## GATC – Glutamyl-tRNA(Gln) amidotransferase subunit C, mitochondrial, Homo sapiens [O43716] (entries 1 to 156 of 312)

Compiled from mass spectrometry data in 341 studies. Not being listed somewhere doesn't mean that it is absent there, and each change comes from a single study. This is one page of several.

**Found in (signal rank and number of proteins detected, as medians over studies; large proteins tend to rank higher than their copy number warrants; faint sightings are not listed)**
- PEO1 cells  rank 1000 of 6300 (1 study)
- blastocyst  rank 1200 of 5800 (1 study)
- iPSC-derived cardiac cells  rank 1400 of 6800 (1 study)
- VL-17A cells  rank 1400 of 6100 (1 study)
- urinary bladder  rank 710 of 1600 (1 study)
- motor cortex  rank 1000 of 3000 (1 study)
- iPSC-derived macrophages  rank 1700 of 9100 (1 study)
- left atrium  rank 1400 of 5300 (1 study)
- colon goblet cells  rank 1600 of 6800 (1 study)
- transplanted colon organoids  rank 1400 of 4700 (1 study)
- OV231 cells  rank 1800 of 7200 (1 study)
- pancreas  rank 1600 of 5400 (2 studies, 420 to 2700)
- iPSC-derived myoblasts  rank 1600 of 5700 (1 study)
- IMR-32 cells  rank 1200 of 3200 (1 study)
- colon organoids  rank 1900 of 7500 (1 study)
- LNCaP AI cells  rank 1900 of 6700 (1 study)
- vertebra bone marrow  rank 1700 of 5400 (1 study)
- colon mucosa  rank 1400 of 3600 (2 studies, 1200 to 1600)
- BeWo b30 cells  rank 1500 of 4000 (1 study)
- right atrium  rank 1900 of 5200 (2 studies, 1200 to 2700)
- MO3.13 cells  rank 1200 of 2000 (1 study)
- QBI-293 cells  rank 2300 of 7000 (1 study)
- SK-N-BE(2)-C cells  rank 2000 of 4700 (1 study)
- cultured breast cell line  rank 2500 of 6900 (1 study)
- Hep3B2.1-7 cells  rank 2400 of 6600 (1 study)
- pelvis bone marrow  rank 2200 of 5500 (1 study)
- SK-BR-3 cells  rank 2300 of 5700 (2 studies, 1300 to 3300)
- GAMG cells  rank 2600 of 7400 (1 study)
- PC-3 cells  rank 2700 of 7600 (3 studies, 2600 to 4900)
- SK-N-BE(2) cells  rank 2600 of 6600 (2 studies, 2200 to 2900)
- SK-N-BE(2) cells (Homo sapiens with Human alphaherpesvirus 3)  rank 2400 of 5600 (1 study)
- left ventricle  rank 2500 of 6200 (3 studies, 980 to 3700)
- U251 cells  rank 2600 of 6600 (2 studies, 1800 to 3500)
- CuFi-5 cells  rank 2000 of 3700 (1 study)
- U-87 MG cells  rank 2900 of 7900 (2 studies, 2300 to 3500)
- T cells  rank 2400 of 5400 (1 study)
- HUVEC-CS cells  rank 2600 of 5900 (1 study)
- induced pluripotent stem cells  rank 3000 of 7800 (9 studies, middle half 2400 to 3400)
- MEG-01 cells  rank 2900 of 7300 (2 studies, 1900 to 3900)
- NT2 cells  rank 2700 of 6100 (2 studies, 1400 to 4000)
- BT-474 cells  rank 2700 of 6100 (3 studies, 2500 to 3600)
- Flp-In 293 cells  rank 3000 of 7700 (1 study)
- breast tumor  rank 2400 of 4600 (1 study)
- HaCaT cells  rank 3200 of 8400 (3 studies, 2600 to 4800)
- mobilized peripheral blood CD34+ cells  rank 3200 of 8300 (1 study)
- RKO cells  rank 3000 of 7200 (2 studies, 2200 to 3800)
- OV81.2 cells  rank 3000 of 7200 (1 study)
- lung tumor  rank 2100 of 3400 (1 study)
- MCF7 cells  rank 3000 of 6800 (8 studies, middle half 2400 to 3500)
- IGROV1 cells  rank 2600 of 5200 (1 study)
- HEK293 cells  rank 3000 of 7000 (20 studies, middle half 2800 to 3500)
- mammary xenograft tumor (Homo sapiens with Mus musculus)  rank 3300 of 8100 (1 study)
- DLD-1 cells  rank 2900 of 6400 (4 studies, 2100 to 4600)
- telencephalic organoids  rank 2800 of 5900 (1 study)
- HEK293T cells  rank 2900 of 6200 (19 studies, middle half 2300 to 4100)
- monocyte-derived macrophages  rank 2800 of 5800 (3 studies, 2600 to 3700)
- lymphoma cell lines  rank 3500 of 9100 (1 study)
- CD4+ T cells  rank 3200 of 7700 (2 studies, 2200 to 4300)
- Ramos cells  rank 2800 of 5500 (2 studies, 2000 to 3500)
- pancreatic cancer cell lines  rank 2200 of 3500 (1 study)
- H1299 cells  rank 3200 of 7500 (2 studies, 2100 to 4300)
- ABC-1 cells  rank 2100 of 3300 (1 study)
- hepatocytes  rank 2400 of 4300 (2 studies, 2300 to 2600)
- A2780 cells  rank 3200 of 7600 (2 studies, 2900 to 3600)
- HepG2 cells  rank 3200 of 7200 (11 studies, middle half 2700 to 4500)
- KURAMOCHI cells  rank 2700 of 5100 (1 study)
- monocytes  rank 2400 of 3900 (1 study)
- iPSC-derived astrocytes  rank 2800 of 5200 (1 study)
- Huh7 cells  rank 3300 of 7600 (7 studies, 1600 to 5900)
- NB1 cells  rank 3600 of 8300 (2 studies, 2600 to 4500)
- LS174T cells  rank 2300 of 3500 (1 study)
- double-positive cells  rank 3000 of 5800 (1 study)
- SCC-25 cells  rank 2300 of 3300 (1 study)
- teratoma  rank 2300 of 3400 (1 study)
- leukemic stem/progenitor cells  rank 3500 of 7800 (1 study)
- SUM159PT cells  rank 3000 of 5600 (2 studies, 2600 to 3300)
- HaCaT cells (Homo sapiens with Human alphaherpesvirus 1)  rank 3100 of 5800 (1 study)
- neurons  rank 3100 of 5800 (1 study)
- colon cancer cells  rank 3100 of 6100 (1 study)
- pluripotent stem cells  rank 3000 of 5600 (1 study)
- endometrium  rank 2500 of 4000 (1 study)
- SNU-423 cells  rank 3300 of 6600 (1 study)
- renal proximal tubular epithelial cells  rank 3600 of 7500 (1 study)
- SW480 cells  rank 3500 of 7200 (4 studies, 2700 to 5700)
- U937 cells  rank 3100 of 5700 (2 studies, 2100 to 4100)
- embryonic stem cells  rank 3500 of 7100 (6 studies, 1900 to 4700)
- HK-2 cells (Homo sapiens with Severe acute respiratory syndrome coronavirus 2)  rank 2700 of 4300 (1 study)
- HAP1 cells  rank 3700 of 8100 (4 studies, 3100 to 6000)
- Panc-1 cells  rank 3400 of 6800 (4 studies, 3200 to 3500)
- pancreatic islets  rank 3500 of 6900 (1 study)
- N/TERT-1 keratinocytes  rank 3500 of 6900 (1 study)
- hippocampus  rank 3100 of 5300 (1 study)
- WM239A cells  rank 3600 of 7200 (1 study)
- OVCAR-3 cells  rank 3900 of 8700 (2 studies, 3000 to 4900)
- 143B cells  rank 2900 of 4500 (1 study)
- LNCaP cells  rank 3700 of 7700 (2 studies, 3600 to 3800)
- A549 cells  rank 3500 of 6800 (12 studies, middle half 2900 to 4400)
- THP-1 macrophages  rank 3200 of 5500 (4 studies, 1200 to 3600)
- bone marrow plasma cells  rank 2700 of 3900 (1 study)
- renal proximal tubular epithelial cells (Homo sapiens with BK polyomavirus)  rank 3700 of 7500 (1 study)
- T47D cells  rank 3200 of 5600 (1 study)
- iPSC-derived dopaminergic neurons  rank 4000 of 8800 (1 study)
- 451Lu cells  rank 2700 of 4000 (1 study)
- SNU-C5 cells (Homo sapiens with Escherichia coli)  rank 4100 of 9100 (1 study)
- jejunal enteroids  rank 3600 of 6700 (1 study)
- THP-1 cells  rank 3400 of 6000 (3 studies, 1500 to 3800)
- Jurkat cells  rank 3800 of 7500 (7 studies, 1400 to 5400)
- jejunal enterocytes  rank 3500 of 6200 (1 study)
- skull bone marrow  rank 2900 of 4300 (1 study)
- MCF10A cells  rank 3500 of 6300 (3 studies, 3400 to 4800)
- fibroblasts  rank 3900 of 7600 (1 study)
- HEK293 Flp-In cells  rank 4100 of 8400 (1 study)
- skin tumor  rank 3600 of 6500 (1 study)
- SNU-C5 cells  rank 4000 of 8000 (1 study)
- 22Rv1 cells  rank 3700 of 6700 (3 studies, 3600 to 3700)
- Caco-2 cells (Homo sapiens with Severe acute respiratory syndrome coronavirus 2)  rank 3200 of 4900 (3 studies, 3100 to 4700)
- A549-ACE2 cells  rank 3200 of 5100 (1 study)
- NCI-H929 cells  rank 4200 of 8500 (1 study)
- Kasumi-1 cells  rank 3000 of 4500 (1 study)
- liver spheroids  rank 3500 of 5900 (1 study)
- H460 cells  rank 3700 of 6500 (1 study)
- DAOY cells  rank 3500 of 5900 (2 studies, 3300 to 3700)
- kidney cortex  rank 3600 of 6200 (1 study)
- urothelial cells  rank 4000 of 7500 (1 study)
- MDA-MB-468 cells  rank 4200 of 8200 (2 studies, 3000 to 5300)
- MM.1S cells  rank 3400 of 5400 (3 studies, 3200 to 4200)
- HCT116 cells  rank 3600 of 6000 (13 studies, middle half 2800 to 4100)
- heart left ventricle  rank 3800 of 6800 (2 studies)
- A431 cells  rank 4100 of 7900 (3 studies, 2800 to 5500)
- endothelial colony forming cells  rank 4200 of 8300 (1 study)
- exocrine pancreas  rank 3800 of 6700 (1 study)
- urothelial cells (Homo sapiens with BK polyomavirus)  rank 4000 of 7500 (1 study)
- A549-ACE2 cells (Homo sapiens with Severe acute respiratory syndrome coronavirus 2)  rank 3300 of 5200 (1 study)
- HEL cells  rank 3400 of 5500 (1 study)
- U2OS cells  rank 4100 of 8000 (5 studies, 3500 to 5800)
- DKFZ-BT40 cells  rank 3500 of 5600 (1 study)
- cholangiocytes  rank 4000 of 7500 (1 study)
- A549 cells (Homo sapiens with Human adenovirus C serotype 5)  rank 3500 of 5600 (1 study)
- RPMI 8226 cells  rank 3300 of 4900 (1 study)
- prostate cancer cells  rank 3900 of 7100 (3 studies, 660 to 4700)
- gastric cancer cell lines  rank 4100 of 7500 (1 study)
- GSC456 glioblastoma stem cells  rank 3900 of 7000 (1 study)
- JHOC-5 cells  rank 3900 of 6900 (2 studies, 2100 to 5700)
- HEK293T cells (Homo sapiens with Severe acute respiratory syndrome coronavirus 2)  rank 3400 of 5200 (1 study)
- JJN-3 cells  rank 4300 of 8400 (1 study)
- cancer cell lines  rank 3900 of 6900 (2 studies, 3900 to 4000)
- kidney tubules  rank 3300 of 5000 (1 study)
- cerebral organoids  rank 3700 of 6300 (2 studies, 2900 to 4600)
- RD cells  rank 4200 of 7700 (2 studies, 3500 to 4800)
- Calu-3 cells  rank 4100 of 7400 (2 studies, 3900 to 4200)
- skin organoid epidermis  rank 4000 of 7100 (1 study)
- interventricular septum  rank 3500 of 5400 (1 study)
- A375 cells  rank 3900 of 6800 (3 studies, 2300 to 5300)
- low-grade serous ovarian carcinoma cell lines  rank 3500 of 5500 (1 study)
- ES-2 cells  rank 3300 of 4800 (1 study)
- NCI-H660 cells  rank 4600 of 9500 (1 study)